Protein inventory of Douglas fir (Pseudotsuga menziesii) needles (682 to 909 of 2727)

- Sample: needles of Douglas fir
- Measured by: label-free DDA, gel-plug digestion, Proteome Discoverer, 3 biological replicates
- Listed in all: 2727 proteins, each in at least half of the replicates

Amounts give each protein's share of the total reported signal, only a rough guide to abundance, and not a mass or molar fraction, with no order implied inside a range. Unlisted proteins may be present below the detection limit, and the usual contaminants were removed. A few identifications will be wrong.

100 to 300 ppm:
Id	Description
PSME_00000044-RA	protein argonaute 1-like isoform X1
PSME_00000066-RA	Glucose-6-phosphate isomerase, cytosolic 1
PSME_00000090-RA	40S ribosomal protein S4-3
PSME_00000126-RA	methylmalonate-semialdehyde dehydrogenase
PSME_00000498-RA	peptidyl-prolyl cis-trans isomerase CYP38, chloroplastic isoform X2
PSME_00000537-RA	ruBisCO large subunit-binding protein subunit alpha isoform X1
PSME_00000620-RA	probable aldehyde dehydrogenase
PSME_00000764-RA	carbamoyl-phosphate synthase large chain, chloroplastic-like
PSME_00000923-RA	biotin carboxylase 1, chloroplastic
PSME_00001055-RA	70 kDa peptidyl-prolyl isomerase-like isoform X1
PSME_00001081-RA	porphobilinogen deaminase, chloroplastic-like isoform X3
PSME_00001167-RA	LOW QUALITY PROTEIN: 3-isopropylmalate dehydratase large subunit-like
PSME_00001425-RA	short-chain dehydrogenase/reductase family protein
PSME_00001460-RA	ATP-dependent Clp protease proteolytic subunit 3, chloroplastic
PSME_00001470-RA	proline synthase co-transcribed bacterial homolog protein isoform X2
PSME_00001540-RA	adenylosuccinate synthetase, chloroplastic-like
PSME_00001579-RA	
PSME_00001581-RA	V-type proton ATPase subunit H
PSME_00001771-RA	eukaryotic translation initiation factor 5A-3
PSME_00001930-RA	alanine aminotransferase 2
PSME_00002059-RA	cysteine desulfurase 1, mitochondrial
PSME_00002435-RA	expansin-like protein precursor
PSME_00002484-RA	pyrophosphate-dependent phosphofructokinase alpha subunit family protein
PSME_00002639-RA	lactoylglutathione lyase
PSME_00002746-RA	DEAD-box ATP-dependent RNA helicase 38-like
PSME_00003421-RA	cytochrome c
PSME_00003471-RA	26S proteasome non-ATPase regulatory subunit 1 homolog A
PSME_00003734-RA	aldo-keto reductase family 4 member C9
PSME_00003916-RA	26S protease regulatory subunit 8 homolog A
PSME_00004099-RA	cytochrome c oxidase subunit 5b-2, mitochondrial
PSME_00004141-RA	arginine--tRNA ligase, cytoplasmic
PSME_00004177-RA	V-type proton ATPase catalytic subunit A
PSME_00004179-RA	coiled-coil domain-containing protein 18-like
PSME_00004842-RA	Haloacid dehalogenase-like hydrolase superfamily protein isoform 1
PSME_00004962-RA	anthocyanidin reductase
PSME_00005109-RA	probable linoleate 9S-lipoxygenase 5
PSME_00005166-RA	laccase-12
PSME_00005178-RA	beta-glucosidase 44-like
PSME_00005367-RA	gamma carbonic anhydrase 1, mitochondrial-like
PSME_00005435-RA	single-stranded DNA-binding protein WHY1, chloroplastic-like isoform X2
PSME_00005491-RA	ubiquitin carboxyl-terminal hydrolase 6
PSME_00005544-RA	TCP-1/cpn60 chaperonin family protein
PSME_00005834-RA	translocase of chloroplast 34, chloroplastic
PSME_00005860-RA	eukaryotic peptide chain release factor GTP-binding subunit, putative
PSME_00006022-RA	uncharacterized methyltransferase At2g41040, chloroplastic
PSME_00006131-RA	V(D)J recombination-activating protein 2 isoform 3
PSME_00006284-RA	E3 ubiquitin-protein ligase UPL1-like
PSME_00006612-RA	polypyrimidine tract-binding protein homolog 3-like isoform X1
PSME_00006614-RA	aldehyde dehydrogenase family 3 member H1
PSME_00006653-RA	3-ketoacyl-CoA thiolase 2, peroxisomal isoform X1
PSME_00006851-RA	probable linoleate 9S-lipoxygenase 5 isoform X1
PSME_00007301-RA	60S ribosomal protein L35a-3-like
PSME_00008130-RA	formation of crista junctions protein 1-like isoform X2
PSME_00008789-RA	pyruvate kinase, cytosolic isozyme
PSME_00009009-RA	adenosylhomocysteinase 1-like isoform X1
PSME_00009208-RA	serine--tRNA ligase isoform X2
PSME_00009413-RA	ran-binding protein 1 homolog b
PSME_00010490-RA	30S ribosomal protein S9, chloroplastic-like
PSME_00011076-RA	proteasome subunit alpha type-6
PSME_00011144-RA	putative fructokinase-5 isoform X2
PSME_00011338-RA	stomatin-like protein 2, mitochondrial
PSME_00011516-RA	Strictosidine synthase-like 3
PSME_00011553-RA	26S protease regulatory subunit 7
PSME_00011666-RA	Senescence/dehydration-associated protein-related isoform 3
PSME_00011674-RA	haloacid dehalogenase-like hydrolase
PSME_00012822-RA	not_annotated
PSME_00013000-RA	40S ribosomal protein S12-like
PSME_00013095-RA	2-oxoglutarate dehydrogenase, mitochondrial
PSME_00013533-RA	protoporphyrinogen oxidase, mitochondrial isoform X1
PSME_00013579-RA	DEAD-box ATP-dependent RNA helicase 56
PSME_00013613-RA	GTP-binding nuclear protein Ran1B isoform X1
PSME_00013870-RA	probable hydroxyacylglutathione hydrolase 2, chloroplast-like
PSME_00013995-RA	Methylenetetrahydrofolate reductase family protein
PSME_00014314-RA	probable protein phosphatase 2C 52
PSME_00014507-RA	ATP-dependent zinc metalloprotease FTSH 2, chloroplastic
PSME_00014828-RA	isocitrate dehydrogenase
PSME_00014881-RA	plasma membrane-associated cation-binding protein 1
PSME_00015081-RA	actin-7-like
PSME_00015245-RA	pentatricopeptide repeat-containing protein At4g32450, mitochondrial-like
PSME_00015693-RA	NADH dehydrogenase
PSME_00015940-RA	glutathione S-transferase L3-like
PSME_00016221-RA	alcohol dehydrogenase 3
PSME_00016249-RA	thiamine thiazole synthase 2, chloroplastic-like
PSME_00016437-RA	LIM domain-containing protein WLIM1 isoform X1
PSME_00016967-RA	NADH dehydrogenase
PSME_00017169-RA	NADH dehydrogenase
PSME_00017173-RA	probable aldo-keto reductase 1
PSME_00017410-RA	phosphoenolpyruvate carboxykinase
PSME_00017606-RA	probable protein phosphatase 2C 59
PSME_00017758-RA	Plastid developmental protein DAG
PSME_00017816-RA	60S ribosomal protein L10a-1-like
PSME_00017878-RA	KH domain-containing protein At5g56140 isoform X1
PSME_00018420-RA	pentatricopeptide repeat-containing protein At1g26460, mitochondrial
PSME_00018462-RA	NtPRp27-like protein precursor
PSME_00018681-RA	NADH dehydrogenase
PSME_00018921-RA	2-oxoglutarate dehydrogenase, mitochondrial
PSME_00018930-RA	mitochondrial Rho GTPase 1-like isoform X1
PSME_00019174-RA	probable beta-D-xylosidase 2
PSME_00019261-RA	protein RST1
PSME_00019283-RA	phosphoglucomutase, chloroplastic-like isoform X1
PSME_00019345-RA	LOW QUALITY PROTEIN: aconitate hydratase, cytoplasmic
PSME_00020186-RA	photosystem I P700 chlorophyll A apoprotein A2
PSME_00020438-RA	aquaporin PIP1-3-like
PSME_00020557-RA	sucrase-related family protein
PSME_00020687-RA	Periplasmic beta-glucosidase
PSME_00020790-RA	ATP-dependent Clp protease proteolytic subunit-related protein 3, chloroplastic
PSME_00021228-RA	anthocyanidin reductase
PSME_00021312-RA	serine carboxypeptidase 1
PSME_00021737-RA	Mercaptopyruvate sulfurtransferase 1 isoform 3
PSME_00022064-RA	cyprosin
PSME_00022113-RA	diaminopimelate decarboxylase 1, chloroplastic
PSME_00022398-RA	cysteine desulfurase 2, chloroplastic
PSME_00022590-RA	probable glutathione S-transferase parC
PSME_00022661-RA	ATP-dependent Clp protease proteolytic subunit 6, chloroplastic
PSME_00023026-RA	6-phosphofructo-2-kinase/fructose-2,6-bisphosphatase isoform X1
PSME_00023313-RA	copper chaperone for superoxide dismutase, chloroplastic isoform X1
PSME_00024428-RA	E3 ubiquitin-protein ligase UPL2
PSME_00024987-RA	cationic peroxidase 1-like
PSME_00025168-RA	upstream activation factor subunit UAF30-like
PSME_00025967-RA	calreticulin-like
PSME_00026001-RA	
PSME_00026577-RA	S-adenosylmethionine synthase 2
PSME_00026747-RA	Sucrose phosphate synthase 3F isoform 5
PSME_00027324-RA	alanine--tRNA ligase
PSME_00027719-RA	uv excision repair protein rad23, putative
PSME_00027910-RA	aldo-keto reductase, putative
PSME_00027950-RA	uridine 5'-monophosphate synthase
PSME_00028941-RA	low-temperature-induced cysteine proteinase
PSME_00030271-RA	beta-D-xylosidase 4
PSME_00030563-RA	organellar oligopeptidase A
PSME_00030692-RA	basic leucine zipper and W2 domain-containing protein 2-like
PSME_00030771-RA	L-gulonolactone oxidase-like
PSME_00030956-RA	cytosolic isocitrate dehydrogenase
PSME_00030979-RA	RNA-binding protein CP29B, chloroplastic
PSME_00031028-RA	UDP-glucuronic acid decarboxylase 2-like
PSME_00031044-RA	dnaJ protein homolog 2-like
PSME_00031061-RA	outer envelope pore protein 37, chloroplastic
PSME_00031331-RA	alpha-1,4-glucan-protein synthase
PSME_00031570-RA	MLP-like protein 423
PSME_00031581-RA	target of Myb protein 1
PSME_00031787-RA	bifunctional 3-dehydroquinate dehydratase/shikimate dehydrogenase, chloroplastic isoform X1
PSME_00031818-RA	26S proteasome non-ATPase regulatory subunit 4 homolog
PSME_00032468-RA	ubiquitin conjugating enzyme 8, E2
PSME_00032976-RA	putative quinone-oxidoreductase homolog, chloroplastic
PSME_00033349-RA	ribosomal protein L7Ae/L30e/S12e/Gadd45 family protein
PSME_00034437-RA	uracil phosphoribosyltransferase
PSME_00034631-RA	
PSME_00034936-RA	protein TRIGALACTOSYLDIACYLGLYCEROL 2, chloroplastic-like isoform X1
PSME_00035217-RA	cell division cycle protein 48 homolog
PSME_00035770-RA	nuclear pore complex protein NUP50A
PSME_00035833-RA	probable carboxylesterase 2
PSME_00036140-RA	pheophorbide a oxygenase, chloroplastic
PSME_00036403-RA	long chain acyl-CoA synthetase 9, chloroplastic-like
PSME_00036537-RA	probable ribose-5-phosphate isomerase 3, chloroplastic
PSME_00036887-RA	ATP synthase CF1 beta chain (chloroplast)
PSME_00037516-RA	
PSME_00037865-RA	endo-1,3
PSME_00037997-RA	Multiprotein bridging factor 1B
PSME_00038259-RA	SAM50-like protein SPAC17C9.06
PSME_00038361-RA	methyl-CpG-binding domain-containing protein 11-like
PSME_00038471-RA	Signal recognition particle 54 kDa protein
PSME_00038759-RA	asparagine--tRNA ligase, cytoplasmic 1-like
PSME_00038945-RA	UPF0603 protein At1g54780, chloroplastic
PSME_00038973-RA	arogenate dehydratase/prephenate dehydratase 6, chloroplastic-like
PSME_00039380-RA	protein HOTHEAD-like isoform X1
PSME_00039500-RA	inosine-5'-monophosphate dehydrogenase 2
PSME_00039551-RA	putative clathrin assembly protein At2g25430
PSME_00039818-RA	stress-related protein-like
PSME_00040253-RA	
PSME_00040367-RA	U2 small nuclear ribonucleoprotein A' isoform X2
PSME_00040445-RA	poly(rC)-binding protein 4
PSME_00041528-RA	zeaxanthin epoxidase, chloroplastic isoform X3
PSME_00042587-RA	2-alkenal reductase (NADP(+)-dependent)-like
PSME_00042689-RA	bifunctional dihydroflavonol 4-reductase/flavanone 4-reductase
PSME_00043019-RA	probable glycerol-3-phosphate dehydrogenase
PSME_00043465-RA	glucose-6-phosphate 1-dehydrogenase, chloroplastic-like isoform X2
PSME_00044004-RA	nitrogen regulatory protein P-II homolog
PSME_00044178-RA	heterogeneous nuclear ribonucleoprotein 1
PSME_00045631-RA	NAD(P)-binding Rossmann-fold superfamily protein
PSME_00045666-RA	primary amine oxidase-like
PSME_00046202-RA	histone H2A variant
PSME_00046428-RA	cinnamoyl-CoA reductase 1
PSME_00046578-RA	bifunctional dihydroflavonol 4-reductase/flavanone 4-reductase
PSME_00046694-RA	Rubredoxin-like superfamily protein
PSME_00047454-RA	peroxidase A2-like
PSME_00047708-RA	universal stress protein A-like protein
PSME_00047839-RA	uninformative
PSME_00048212-RA	
PSME_00048866-RA	aminoacylase-1 isoform X2
PSME_00049132-RA	Chloroplastic lipocalin
PSME_00049784-RA	light-regulated protein
PSME_00050693-RA	probable histone H2A.3-like isoform 1
PSME_00051235-RA	2-methyl-6-phytyl-1,4-hydroquinone methyltransferase, chloroplastic-like
PSME_00052764-RA	histone H2AX
PSME_00052810-RA	germin-like protein 8-14
PSME_00053438-RA	threonine synthase, chloroplastic-like
PSME_00053481-RA	major allergen Pru ar 1
PSME_00053512-RA	3-oxo-Delta(4,5)-steroid 5-beta-reductase
PSME_00054231-RA	glucan endo-1,3-beta-glucosidase-like
PSME_00054997-RA	BAHD acyltransferase DCR
PSME_00055291-RA	UDP-glycosyltransferase 74E1
PSME_00055484-RA	cytochrome P450 76C1

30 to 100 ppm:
Id	Description
PSME_00000147-RA	aldo-keto reductase family 4 member C9
PSME_00001074-RA	alcohol dehydrogenase 1-like
PSME_00002468-RA	ubiquitin domain-containing protein DSK2a-like
PSME_00003145-RA	60S ribosomal protein L4
PSME_00003939-RA	prolycopene isomerase, chloroplastic
PSME_00004839-RA	V-type proton ATPase subunit C
PSME_00005472-RA	long chain acyl-CoA synthetase 4
PSME_00007653-RA	40S ribosomal protein S19-3
PSME_00012516-RA	alpha-glucan phosphorylase, H isozyme-like
PSME_00014224-RA	probable carboxylesterase 15
PSME_00019335-RA	probable aspartyl aminopeptidase isoform X1
PSME_00020353-RA	30S ribosomal protein S9, chloroplastic-like
PSME_00023723-RA	1-deoxy-D-xylulose 5-phosphate reductoisomerase, chloroplastic
PSME_00025127-RA	spermidine synthase 1
PSME_00025314-RA	3-ketoacyl-CoA thiolase 2, peroxisomal
PSME_00025818-RA	CTP synthase-like isoform X1
PSME_00026848-RA	zinc finger CCCH domain-containing protein 55 isoform X2
PSME_00027809-RA	3-dehydroquinate synthase, chloroplastic
PSME_00028698-RA	psbP domain-containing protein 6, chloroplastic
PSME_00030925-RA	serine hydroxymethyltransferase 3, chloroplastic
PSME_00033089-RA	aldose 1-epimerase-like
PSME_00035355-RA	multiple organellar RNA editing factor 2, chloroplastic-like
PSME_00036010-RA	heme-binding-like protein At3g10130, chloroplastic
PSME_00039272-RA	glutathione S-transferase F10-like
PSME_00040305-RA	UBP1-associated protein 2A-like
PSME_00054486-RA	glutathione S-transferase U17